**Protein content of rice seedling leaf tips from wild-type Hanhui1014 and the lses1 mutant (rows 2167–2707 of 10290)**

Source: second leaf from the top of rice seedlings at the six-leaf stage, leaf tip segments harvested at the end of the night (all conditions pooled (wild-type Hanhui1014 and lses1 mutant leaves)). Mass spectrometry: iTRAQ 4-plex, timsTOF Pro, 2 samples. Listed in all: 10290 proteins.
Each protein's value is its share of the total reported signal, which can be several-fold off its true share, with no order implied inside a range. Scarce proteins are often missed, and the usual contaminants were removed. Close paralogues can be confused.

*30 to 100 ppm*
Aminotransferase class I/classII large domain-containing protein (A0A0E0FH34); Ribosomal protein L5 C-terminal domain-containing protein (A0A0E0FIA7); ABC transporter C family member 13 (A0A0E0FLH3); Arginine biosynthesis bifunctional protein ArgJ chloroplastic (A0A0E0FLV0); V-type proton ATPase subunit (A0A0E0FNQ5); Long-chain-fatty-acid--CoA ligase (A0A0E0FQF6); V-type proton ATPase subunit E (A0A0E0FQH8); Peptidase M50 domain-containing protein (A0A0E0FQV0); Peptidase M50 domain-containing protein (A0A0E0FQV2); VDE lipocalin domain-containing protein (A0A0E0FS94); glycerophosphodiester phosphodiesterase (A0A0E0FTI9); Catalase (A0A0E0FTZ3).
Catalase (A0A0E0FTZ4); Protein CHLOROPLAST ENHANCING STRESS TOLERANCE, chloroplastic (A0A0E0FUF6); Uncharacterized protein (A0A0E0FXG6); RuBisCO large subunit-binding protein subunit alpha, chloroplastic (A0A0E0FY25); Large ribosomal subunit protein bL27c (A0A0E0FY59); Large ribosomal subunit protein bL27c (A0A0E0FY60); Peptidase M48 domain-containing protein (A0A0E0FZH1); Glycosyl transferase family 3 domain-containing protein (A0A0E0G0M5); Translation factor GUF1 homolog mitochondrial (A0A0E0G1I7); 50S ribosomal protein L21, chloroplastic (A0A0E0G4K8); N-carbamoylputrescine amidase (A0A0E0G7R8); Glucose-6-phosphate 1-epimerase (A0A0E0G8A9).
Clp ATPase C-terminal domain-containing protein (A0A0E0G8F3); Clp ATPase C-terminal domain-containing protein (A0A0E0G8F4); Protein kinase domain-containing protein (A0A0E0G9G3); Uncharacterized protein (A0A0E0GAH3); Ribosomal protein L19 (A0A0E0GAI5); Glutathione peroxidase (A0A0E0GAT7); Uncharacterized protein (A0A0E0GBA7); Soluble inorganic pyrophosphatase (A0A0E0GBV0); isoleucine--tRNA ligase (A0A0E0GDK8); Cytochrome P450 (A0A0E0GEW1); Cytochrome P450 (A0A0E0GEW2); Cytochrome P450 (A0A0E0GEW3).
DUF6817 domain-containing protein (A0A0E0GF91); RNA helicase (A0A0E0GH12); YdbS-like PH domain-containing protein (A0A0E0GHF8); Protein HHL1, chloroplastic (A0A0E0GIK5); 26S proteasome non-ATPase regulatory subunit 4 homolog (A0A0E0GJL1); Imidazole glycerol phosphate synthase hisHF (A0A0E0GJW9); Imidazole glycerol phosphate synthase hisHF (A0A0E0GJX0); 4-coumarate--CoA ligase (A0A0E0GLA8); ATP-dependent Clp protease proteolytic subunit (A0A0E0GLE2); plant cystathionine gamma-synthase (A0A0E0GMV7); RAP domain-containing protein (A0A0E0GPB8); RAP domain-containing protein (A0A0E0GPB9).
Protein DETOXIFICATION (A0A0E0GPW9); glycerophosphodiester phosphodiesterase (A0A0E0GQC5); Ferredoxin (A0A0E0GRA2); Beta-glucosidase (A0A0E0GTS4); Beta-glucosidase (A0A0E0GTS5); Beta-glucosidase (A0A0E0GTS6); Beta-glucosidase (A0A0E0GTS7); Beta-glucosidase (A0A0E0GTS8); Beta-glucosidase (A0A0E0GTS9); Glycosyltransferase (A0A0E0GU03); Uncharacterized protein (A0A0E0GV47); CCT-theta (A0A0E0GV67).
Peptidyl-prolyl cis-trans isomerase (A0A0E0GVG4); 40S ribosomal protein S23 (A0A0E0GVL8); Galactokinase (A0A0E0GW10); MICOS complex subunit MIC10 (A0A0E0GW84); tRNA-dihydrouridine(47) synthase (A0A0E0GX68); Tr-type G domain-containing protein (A0A0E0GYB3); SAM domain-containing protein (A0A0E0H0B2); Ferredoxin (A0A0E0H0G6); Plant intracellular Ras-group-related LRR protein 3 (A0A0E0H247); PDZ domain-containing protein (A0A0E0H2J6); Ubiquitin carboxyl-terminal hydrolase (A0A0E0H3U8); Glutathione peroxidase (A0A0E0H431).
Aquaporin (A0A0E0H479); MRP-like ABC transporter (A0A0E0H645); RRM domain-containing protein (A0A0E0H650); NADPH--cytochrome P450 reductase (A0A0E0H6S6); Thioredoxin domain-containing protein (A0A0E0H7G1); Sugar phosphate transporter domain-containing protein (A0A0E0H7U7); Uncharacterized protein (A0A0E0H9H7); Stress-related protein (A0A0E0H9Q0); Stress-related protein (A0A0E0H9Q1); UspA domain-containing protein (A0A0E0H9V9); adenylate kinase (A0A0E0HC10); RanBD1 domain-containing protein (A0A0E0HD33).
Ferrochelatase (A0A0E0HDC8); Ferrochelatase (A0A0E0HDC9); Carboxymethylenebutenolidase homolog (A0A0E0HEV9); Uncharacterized protein (A0A0E0HFD0); Uncharacterized protein (A0A0E0HFD3); Gamma-glutamyl hydrolase (A0A0E0HGY8); Heme-binding protein 2 (A0A0E0HH64); non-specific serine/threonine protein kinase (A0A0E0HHS1); 2Fe-2S ferredoxin-type domain-containing protein (A0A0E0HHX6); Glutathione S-transferase (A0A0E0HIB8); Uncharacterized protein (A0A0E0HJ26); Homogentisate 1,2-dioxygenase (A0A0E0HJK1).
RRM domain-containing protein (A0A0E0HJU7); Major facilitator superfamily (MFS) profile domain-containing protein (A0A0E0HK07); AB hydrolase-1 domain-containing protein (A0A0E0HLK2); AB hydrolase-1 domain-containing protein (A0A0E0HLK3); Coenzyme Q-binding protein COQ10 START domain-containing protein (A0A0E0HNB9); Ubiquitin receptor RAD23 (A0A0E0HNQ5); Enhancer of mRNA-decapping protein 4 WD40 repeat region domain-containing protein (A0A0E0HPD3); galactinol--sucrose galactosyltransferase (A0A0E0HPY4); galactinol--sucrose galactosyltransferase (A0A0E0HPY5); BSD2 cysteine rich domain-containing protein (A0A0E0HQ90); RING-type E3 ubiquitin transferase (A0A0E0HQI0); RING-type E3 ubiquitin transferase (A0A0E0HQI1).
RING-type E3 ubiquitin transferase (A0A0E0HQI2); RING-type E3 ubiquitin transferase (A0A0E0HQI3); cysteine synthase (A0A0E0HSN6); Tryptophan synthase beta chain-like PALP domain-containing protein (A0A0E0HSN7); Nudix hydrolase domain-containing protein (A0A0E0HTV4); Alpha/beta hydrolase fold-3 domain-containing protein (A0A0E0HWY9); Uncharacterized protein (A0A0E0HXG1); Probable D-2-hydroxyglutarate dehydrogenase, mitochondrial (A0A0E0HXL7); Aquaporin (A0A0E0HZY4); PCI domain-containing protein (A0A0E0I054); 2Fe-2S ferredoxin-type domain-containing protein (A0A0E0I0Y5); TPM domain-containing protein (A0A0E0I1M1).
superoxide dismutase (A0A0E0I5B9); Superoxide dismutase (A0A0E0I5C3); Stress-related protein (A0A0E0I5I6); Phosphoinositide phospholipase C (A0A0E0I637); EF-hand domain-containing protein (A0A0E0I6N5); Uncharacterized protein (A0A0E0I6U1); transaldolase (A0A0E0I7B5); phosphoribosylamine--glycine ligase (A0A0E0I817); MGS-like domain-containing protein (A0A0E0I8D4); W2 domain-containing protein (A0A0E0I9X7); CBS domain-containing protein (A0A0E0IA33); CBS domain-containing protein (A0A0E0IA34).
Activator of Hsp90 ATPase AHSA1-like N-terminal domain-containing protein (A0A0E0ID23); tricin synthase (A0A0E0IDT4); tricin synthase (A0A0E0IDT5); L-ascorbate peroxidase (A0A0E0IEQ9); Pyruvate dehydrogenase E1 component subunit beta (A0A0E0IF35); Acetyl-CoA C-acetyltransferase (A0A0E0IGV1); SnoaL-like domain-containing protein (A0A0E0IH38); Dihydrodipicolinate reductase C-terminal domain-containing protein (A0A0E0IK47); Dihydrodipicolinate reductase C-terminal domain-containing protein (A0A0E0IK48); HECT-type E3 ubiquitin transferase (A0A0E0ILK1); leucine--tRNA ligase (A0A0E0IM09); Proteasome subunit beta (A0A0E0IM33).
Proteasome subunit beta (A0A0E0IMC3); Aquaporin (A0A0E0IN21); Uncharacterized protein (A0A0E0IRB2); riboflavin kinase (A0A0E0IT55); Inosine-5'-monophosphate dehydrogenase (A0A0E0ITA4); UDP-arabinopyranose mutase (A0A0E0IVN8); Major facilitator superfamily (MFS) profile domain-containing protein (A0A0E0IVQ5); ATP-dependent Clp protease proteolytic subunit (A0A0E0IWY0); Protein DETOXIFICATION (A0A0E0IX02); Protein DETOXIFICATION (A0A0E0IX03); Protein DETOXIFICATION (A0A0E0IX04); 40S ribosomal protein S16 (A0A0E0IXN2).
Protein transport protein SEC23 (A0A0E0J1F0); NAD(P)-binding domain-containing protein (A0A0E0J1W8); NAD(P)-binding domain-containing protein (A0A0E0J1W9); Glutaredoxin domain-containing protein (A0A0E0J7F4); RRM domain-containing protein (A0A0E0JAP5); ATP citrate synthase (A0A0E0JBA1); protein-synthesizing GTPase (A0A0E0JC76); Protease Do-like 5, chloroplastic (A0A0E0JCJ2); carotenoid 9,10-dioxygenase (A0A0E0JCW5); Glyceraldehyde-3-phosphate dehydrogenase (A0A2H4N016); Glycosylated polypeptide (A0A345YV63); Aquaporin like protein (A0A345YV70).
Glyceraldehyde-3-phosphate dehydrogenase (A1YR13); 50S ribosomal protein l19 (A6MZL6); ATP-citrate synthase alpha chain protein 3 (ACLA-3); Alcohol dehydrogenase 1 (adh1); Adenylate kinase 4 (ADK-B); Actin-related protein 4 (ARP4); B0103C08-B0602B01.9 protein (B0103C08-B0602B01.9); B0812A04.3 protein (B0812A04.3); Nuclear transport factor 2 (NTF2)-like protein (B1012G11.37-1); Nuclear transport factor 2 (NTF2)-like protein (B1012G11.37-2); Putative cinnamoyl-CoA reductase (B1088C09.13); Putative ATPase beta subunit (B1102E12.24).
Os08g0313200 protein (B1136D08.130); Soluble inorganic pyrophosphatase (B7E5N1); Catalase (B7EAG0); Aquaporin (B7EKW3); Pyruvate dehydrogenase E1 component subunit beta (B7EWY7); cDNA clone: J100065N04 full insert sequence (B7FAD8); Putative plastid ribosomal protein L19 (C202ERIPDK); Catalase (CatA); Cytochrome c biogenesis protein CcsA (ccsA); Protein CHLOROPLAST ENHANCING STRESS TOLERANCE, chloroplastic (CEST); Magnesium-chelatase subunit ChlD, chloroplastic (CHLD); Magnesium-chelatase subunit ChlH, chloroplastic (CHLH).
Probable calcium-binding protein CML7 (CML7); Cytochrome c oxidase subunit Vb (coxVb); N-carbamoylputrescine amidase (CPA); Cyanate hydratase (CYN); Probable D-2-hydroxyglutarate dehydrogenase, mitochondrial (D2HGDH); Probable zinc metalloprotease EGY2, chloroplastic (EGY2); Fibrillin protein 5 homolog (FBN5); Glucose-6-phosphate 1-dehydrogenase (g6pdh); 6-phosphogluconate dehydrogenase, decarboxylating 2, chloroplastic (G6PGH2); Glyceraldehyde-3-phosphate dehydrogenase 3, cytosolic (GAPC3); GS1-like protein (GLN); Monothiol glutaredoxin-S12, chloroplastic (GRXS12).
Monothiol glutaredoxin-S7, chloroplastic (GRXS7); H0101F08.1 protein (H0103C06.11); H0714H04.9 protein (H0714H04.9); Ferredoxin (H0717B12.9); Glucose-6-phosphate 1-dehydrogenase (H0811E11.5); Ferrochelatase-2, chloroplastic (HEMH); Homogentisate 1,2-dioxygenase (HGO); Soluble inorganic pyrophosphatase (IPP); CBS domain-containing protein-like (K0098B12.43); Ent-cassa-12,15-diene synthase (KSL7); Ferredoxin--NADP reductase, leaf isozyme 2, chloroplastic (LFNR2); Imidazole glycerol phosphate synthase hisHF (LOC_Os03g15120).
AMP-binding enzyme family protein expressed (LOC_Os03g19240); Cys/Met metabolism PLP-dependent enzyme family protein expressed (LOC_Os03g25940); Peptidyl-prolyl cis-trans isomerase (LOC_Os03g59700); Galactokinase putative expressed (LOC_Os03g61710); Putative rubisco subunit binding-protein alpha subunit (60 kDa chaperonin alpha subunit) (LOC_Os03g64210); HAD-superfamily hydrolase subfamily IA variant 3 containing protein expressed (LOC_Os10g32730); Glutathione S-transferase GSTU6 putative expressed (LOC_Os10g38580); Expressed protein (LOC_Os11g21990); Protein transport protein SEC23 (LOC_Os11g24560); Os11g0438700 protein (LOC_Os11g25170); Mitochondrial 22 kDa protein putative expressed (LOC_Os12g14930); Os12g0502200 protein (LOC_Os12g31800).
2-oxoglutarate/malate translocator chloroplast putative expressed (LOC_Os12g33080); Monodehydroascorbate reductase 4, cytosolic (MDAR4); MRP-like ABC transporter (mrp1); NADH dehydrogenase subunit 7 (nad7); OJ000315_02.15 protein (OJ000315_02.15); Os08g0154300 protein (OJ1066_B03.121-1); Putative receptor protein kinase (OJ1115_D04.2); Os08g0206600 protein (OJ1119_C05.21-1); Os08g0206600 protein (OJ1119_C05.21-2); 40S ribosomal protein S23 (OJ1754_E06.3); Os04g0613600 protein (OJ1773_H01.103); OSJNBa0070C17.19 protein (OJ1773_H01.104).
Os02g0600200 protein (OJ1791_B03.17-1); ATP synthase F0 subunit 4 (orf25); Os01g0190000 protein (Os01g0190000); Os01g0205500 protein (Os01g0205500); Os01g0210500 protein (Os01g0210500); Os01g0223200 protein (Os01g0223200); Probable V-type proton ATPase subunit d (Os01g0587000); Os01g0659200 protein (Os01g0659200); Glutamate synthase 1 [NADH], chloroplastic (Os01g0681900); ATP synthase subunit beta (Os01g0685800); Os01g0912700 protein (Os01g0912700); Cold shock domain protein 1 (Os02g0121100).
Os02g0129900 protein (Os02g0129900); Os02g0130100 protein (Os02g0130100); Translation factor GUF1 homolog, chloroplastic (Os02g0157700); Os02g0259600 protein (Os02g0259600); Os02g0508000 protein (Os02g0508000); Os02g0538000 protein (Os02g0538000); Os02g0564400 protein (Os02g0564400); Chaperone protein dnaJ-like (Os02g0651300); Os02g0652600 protein (Os02g0652600); Os02g0677600 protein (Os02g0677600); Os02g0778200 protein (Os02g0778200); Os02g0779200 protein (Os02g0779200).
Os02g0817900 protein (Os02g0817900); Os02g0820400 protein (Os02g0820400); Os02g0828200 protein (Os02g0828200); DEAD-box ATP-dependent RNA helicase 38 (Os03g0158200); Os03g0167100 protein (Os03g0167100); Os03g0170500 protein (Os03g0170500); Arginine biosynthesis bifunctional protein ArgJ, chloroplastic (Os03g0279400); Os03g0305000 protein (Os03g0305000); ATP-dependent Clp protease proteolytic subunit (Os03g0308100); Os03g0376100 protein (Os03g0376100); Membrane-associated zinc metalloprotease family protein expressed (Os03g0579000); Ferredoxin (Os03g0659200).
Adenylyl cyclase-associated protein (Os03g0722600); Glycosyl hydrolase family 3 N terminal domain containing protein expressed (Os03g0749500); Os03g0803000 protein (Os03g0803000); Expressed protein (Os03g0840900); Os04g0405100 protein (Os04g0405100); Ferredoxin (Os04g0412200); Glucose-6-phosphate 1-dehydrogenase (Os04g0485300); Os04g0535600 protein (Os04g0535600); OSJNBa0011F23.7 protein (Os04g0658300); Os05g0150800 protein (Os05g0150800); Os05g0157200 protein (Os05g0157200); Os05g0358400 protein (Os05g0358400).
Ferrochelatase-2, chloroplastic (Os05g0361200); Os05g0480000 protein (Os05g0480000); Os05g0509200 protein (Os05g0509200); Os05g0516600 protein (Os05g0516600); Os05g0517500 protein (Os05g0517500); Os05g0549100 protein (Os05g0549100); Os05g0555300 protein (Os05g0555300); Os06g0112400 protein (Os06g0112400); Os06g0264300 protein (Os06g0264300); Os06g0332800 protein (Os06g0332800); Os06g0360300 protein (Os06g0360300); Cysteine synthase (Os06g0564500).
Os06g0590301 protein (Os06g0590301); Os06g0634300 protein (Os06g0634300); Os07g0182100 protein (Os07g0182100); Peptidylprolyl isomerase (Os07g0490400); Os08g0139200 protein (Os08g0139200); Os08g0191200 protein (Os08g0191200); Os08g0464000 protein (Os08g0464000); Os08g0522400 protein (Os08g0522400); Pyruvate dehydrogenase E1 component subunit beta-1, mitochondrial (Os08g0536000); Os09g0252100 protein (Os09g0252100); Os09g0544400 protein (Os09g0544400); Os10g0411700 protein (Os10g0411700).
Auxin-induced protein PCNT115 putative expressed (Os10g0419100); Os10g0539900 protein (Os10g0539900); ATP-dependent Clp protease proteolytic subunit (Os10g0580800); Os12g0515400 protein (Os12g0515400); Os12g0568900 protein (Os12g0568900); Eukaryotic translation initiation factor 2 gamma subunit putative expressed (Os12g0607100); Ubiquitin carboxyl-terminal hydrolase (OSIGBa0101C23.12); OSIGBa0106G07.16 protein (OSIGBa0106G07.16); Glucose-6-phosphate 1-epimerase (OSIGBa0132E09-OSIGBa0108L24.1); OSIGBa0132E09-OSIGBa0108L24.4 protein (OSIGBa0132E09-OSIGBa0108L24.4); H0502G05.3 protein (OSIGBa0159I10.15); Aminotransferase class I/classII large domain-containing protein (OsI_00629).
TauD/TfdA-like domain-containing protein (OsI_00718); Acid phosphatase (OsI_00725); 60S ribosomal protein L11 (OsI_00826); Uncharacterized protein (OsI_00859); Importin N-terminal domain-containing protein (OsI_01059); Coenzyme Q-binding protein COQ10 START domain-containing protein (OsI_01693); REF/SRPP-like protein OsI_017815 (OsI_017815); V-type proton ATPase subunit (OsI_02618); Uncharacterized protein (OsI_02873); Long-chain-fatty-acid--CoA ligase (OsI_03121); V-type proton ATPase subunit E (OsI_03137); glutamate synthase (NADH) (OsI_03285).
Uncharacterized protein (OsI_03315); Methyltransferase type 11 domain-containing protein (OsI_03515); NAD-dependent epimerase/dehydratase domain-containing protein (OsI_04286); 40S ribosomal protein S23 (OsI_04329); Uncharacterized protein (OsI_04885); Large ribosomal subunit protein bL27c (OsI_04988); Peptidase M48 domain-containing protein (OsI_05379); Catalase (OsI_05576); GPI inositol-deacylase (OsI_05713); glutaminase (OsI_05715); Anthranilate phosphoribosyltransferase (OsI_05725); 50S ribosomal protein L21, chloroplastic (OsI_06639).
N-carbamoylputrescine amidase (OsI_07530); threonine--tRNA ligase (OsI_07557); Uncharacterized protein (OsI_07697); Uncharacterized protein (OsI_07935); Glyceraldehyde-3-phosphate dehydrogenase (OsI_07948); Uncharacterized protein (OsI_08297); MSP domain-containing protein (OsI_08304); Glutathione peroxidase (OsI_08376); Uncharacterized protein (OsI_08458); isoleucine--tRNA ligase (OsI_09155); Translation initiation factor IF-3 (OsI_09264); DUF6817 domain-containing protein (OsI_09539).
Uncharacterized protein (OsI_09752); RNA helicase (OsI_10092); 40S ribosomal protein S28 (OsI_10164); YdbS-like PH domain-containing protein (OsI_10192); 26S proteasome non-ATPase regulatory subunit 4 homolog (OsI_10714); Imidazole glycerol phosphate synthase hisHF (OsI_10807); Uncharacterized protein (OsI_10925); Arginine biosynthesis bifunctional protein ArgJ, chloroplastic (OsI_11009); S1 motif domain-containing protein (OsI_11150); 4-coumarate--CoA ligase (OsI_11221); Protein DETOXIFICATION (OsI_12322); Ferredoxin (OsI_12871).
valine--tRNA ligase (OsI_13120); Adenylyl cyclase-associated protein (OsI_13337); Uncharacterized protein (OsI_13516); Uncharacterized protein (OsI_13946); Peptidyl-prolyl cis-trans isomerase (OsI_14027); Galactokinase (OsI_14192); Glutaredoxin domain-containing protein (OsI_14350); RuBisCO large subunit-binding protein subunit alpha, chloroplastic (OsI_14427); Tr-type G domain-containing protein (OsI_15137); SAM domain-containing protein (OsI_15770); Ferredoxin (OsI_15810); Prohibitin (OsI_16199).
Ubiquitin carboxyl-terminal hydrolase (OsI_16869); Glutathione peroxidase (OsI_16938); Uncharacterized protein (OsI_16963); Small ribosomal subunit protein uS17 N-terminal domain-containing protein (OsI_17369); Small ribosomal subunit protein uS17 N-terminal domain-containing protein (OsI_17372); Uncharacterized protein (OsI_17449); Glucose-6-phosphate 1-epimerase (OsI_17747); Ribulose bisphosphate carboxylase/oxygenase activase, chloroplastic (OsI_17750); Thioredoxin domain-containing protein (OsI_17911); Uncharacterized protein (OsI_18482); UspA domain-containing protein (OsI_18538); Uncharacterized protein (OsI_19621).
Ferrochelatase (OsI_19638); Carboxymethylenebutenolidase homolog (OsI_20059); Uncharacterized protein (OsI_20160); Protein kinase domain-containing protein (OsI_20353); NADH dehydrogenase [ubiquinone] flavoprotein 2, mitochondrial (OsI_20569); folate gamma-glutamyl hydrolase (OsI_20640); non-specific serine/threonine protein kinase (OsI_20870); 2Fe-2S ferredoxin-type domain-containing protein (OsI_20921); RRM domain-containing protein (OsI_21352); Uncharacterized protein (OsI_21367); AB hydrolase-1 domain-containing protein (OsI_21798); Ubiquitin receptor RAD23 (OsI_22453).
BSD2 cysteine rich domain-containing protein (OsI_22808); cysteine synthase (OsI_23398); Dehydrogenase/reductase SDR family member 12 (OsI_23543); Nudix hydrolase domain-containing protein (OsI_23811); Uncharacterized protein (OsI_24908); Uncharacterized protein (OsI_25135); Acetyltransferase component of pyruvate dehydrogenase complex (OsI_25727); PCI domain-containing protein (OsI_25803); Uncharacterized protein (OsI_25848); 2Fe-2S ferredoxin-type domain-containing protein (OsI_26041); TPM domain-containing protein (OsI_26312); Superoxide dismutase (OsI_27243).
Stress-related protein (OsI_27290); Phosphoinositide phospholipase C (OsI_27447); EF-hand domain-containing protein (OsI_27611); NAD(P)H dehydrogenase (quinone) (OsI_27757); transaldolase (OsI_27846); phosphoribosylamine--glycine ligase (OsI_28100); Sugar phosphate transporter domain-containing protein (OsI_28891); NADH-ubiquinone oxidoreductase 21kDa subunit N-terminal domain-containing protein (OsI_29327); Activator of Hsp90 ATPase AHSA1-like N-terminal domain-containing protein (OsI_29507); tricin synthase (OsI_29751); Pyruvate dehydrogenase E1 component subunit beta (OsI_30042); Protein-L-isoaspartate O-methyltransferase (OsI_30232).
monodehydroascorbate reductase (NADH) (OsI_30244); Uncharacterized protein (OsI_30555); SnoaL-like domain-containing protein (OsI_30617); Alpha/beta hydrolase fold-3 domain-containing protein (OsI_31669); Proteasome subunit beta (OsI_32035); Uncharacterized protein (OsI_32218); glutathione transferase (OsI_32245); Uncharacterized protein (OsI_33537); NADP-dependent oxidoreductase domain-containing protein (OsI_33599); 2-oxoadipate dioxygenase/decarboxylase (OsI_33929); Glutathione S-transferase (OsI_34414); adenylate kinase (OsI_35920).
Protein transport protein SEC23 (OsI_35968); Glutaredoxin domain-containing protein (OsI_37657); ATP citrate synthase (OsI_38756); Uncharacterized protein (OsI_38783); protein-synthesizing GTPase (OsI_39040); Protease Do-like 5, chloroplastic (OsI_39127); Glycerophosphoryl diester phosphodiesterase family protein expressed (OSJNBa0004G03.4); Putative CBS domain containing protein (OSJNBa0017M13.16); Putative acetylornithine aminotransferase (OSJNBa0056I11.12); OSJNBa0058K23.17 protein (OSJNBa0058K23.17); Putative exohydrolase (OSJNBa0069E14.8); OSJNBa0070C17.20 protein (OSJNBa0070C17.20).
Ubiquitin carboxyl-terminal hydrolase (OSJNBa0079A21.13); Inosine-5'-monophosphate dehydrogenase (OSJNBa0091J19.1); Os03g0170500 protein (OSJNBa0091P11.4); Protein DETOXIFICATION (OSJNBa0095N06.18); Seed protein (OSJNBb0018L13.11); Uncharacterized protein OSJNBb0024A20.13 (OSJNBb0024A20.13); Ferredoxin (OSJNBb0047K21.3); Putative cystathionine gamma synthase (OSJNBb0048D20.9); DJ-1/PfpI domain-containing protein (OsJ_00891); Importin N-terminal domain-containing protein (OsJ_01025); Coenzyme Q-binding protein COQ10 START domain-containing protein (OsJ_01560); Uncharacterized protein (OsJ_02582).
Long-chain-fatty-acid--CoA ligase (OsJ_02872); glutamate synthase (NADH) (OsJ_03025); 40S ribosomal protein S23 (OsJ_03983); Anthranilate phosphoribosyltransferase (OsJ_05251); Uncharacterized protein (OsJ_07170); MSP domain-containing protein (OsJ_07762); Uncharacterized protein (OsJ_08883); DUF6817 domain-containing protein (OsJ_08971); RNA helicase (OsJ_09473); 40S ribosomal protein S28 (OsJ_09549); Glutamine amidotransferase domain-containing protein (OsJ_10181); Arginine biosynthesis bifunctional protein ArgJ chloroplastic (OsJ_10355).
ATP-dependent Clp protease proteolytic subunit (OsJ_10573); 4Fe-4S ferredoxin-type domain-containing protein (OsJ_12764); CBS domain-containing protein (OsJ_12809); Peptidyl-prolyl cis-trans isomerase (OsJ_13071); 40S ribosomal protein S23 (OsJ_13124); Tr-type G domain-containing protein (OsJ_14077); Prohibitin (OsJ_15076); Ribulose bisphosphate carboxylase/oxygenase activase, chloroplastic (OsJ_16474); Uncharacterized protein (OsJ_17144); Uncharacterized protein (OsJ_18217); Ferrochelatase (OsJ_18231); Uncharacterized protein (OsJ_18743).
Protein kinase domain-containing protein (OsJ_18941); NADH dehydrogenase [ubiquinone] flavoprotein 2, mitochondrial (OsJ_19146); Protein kinase domain-containing protein (OsJ_19728); RRM domain-containing protein (OsJ_19872); AB hydrolase-1 domain-containing protein (OsJ_20234); TPM domain-containing protein (OsJ_24560); Stress-response A/B barrel domain-containing protein (OsJ_25077); Superoxide dismutase (OsJ_25485); Uncharacterized protein (OsJ_25898); W2 domain-containing protein (OsJ_26502); Sugar phosphate transporter domain-containing protein (OsJ_26982); cDNA clone:J023121F15 full insert sequence (OsJ_27412).
L-ascorbate peroxidase (OsJ_27981); Protein-L-isoaspartate O-methyltransferase (OsJ_28255); Proteasome subunit beta (OsJ_30005); NADP-dependent oxidoreductase domain-containing protein (OsJ_31541); ATP citrate synthase (OsJ_36536); Uncharacterized protein (OsJ_36559); protein-synthesizing GTPase (OsJ_36806); Proteasome subunit beta (OsPBG1); 26S proteasome regulatory particle non-ATPase subunit12 (OsRPN12); Os07g0162900 protein (P0428D12.109); Os06g0300800 protein (P0501G08.38-1); Os06g0300800 protein (P0501G08.38-2).
Os01g0178000 protein (P0509B06.2-1); Os01g0970700 protein (P0518C01.4-1); Os06g0113900 protein (P0541H01.18-1); Catalase isozyme A (P0C549); Proteasome subunit beta type-1 (PBF1); Probable aquaporin PIP1-2 (PIP1-2); Probable aquaporin PIP2-1 (PIP2-1); Probable aquaporin PIP2-7 (PIP2-7); Phosphoenolpyruvate/phosphate translocator 2, chloroplastic (PPT2); Peroxidase (prx29); Pullulanase (PUL); Peptidyl-prolyl cis-trans isomerase (Q1KL26).
Adenylyl cyclase-associated protein (Q53K24); Small ribosomal subunit protein RACK1z (RACK1A); Cysteine synthase (rcs2); Reversibly glycosylated polypeptide (rgp); Tricin synthase 2 (ROMT-17); Large ribosomal subunit protein uL14c (rpl14); Large ribosomal subunit protein bL27c (RPL27); 26S proteasome non-ATPase regulatory subunit 4 homolog (RPN10); Small ribosomal subunit protein uS9 (RPS16A); Superoxide dismutase [Cu-Zn] 2 (SODCC2); Protein TOC75, chloroplastic (TOC75); Thioredoxin X, chloroplastic (TRX-X).
UDP-arabinopyranose mutase 1 (UAM1).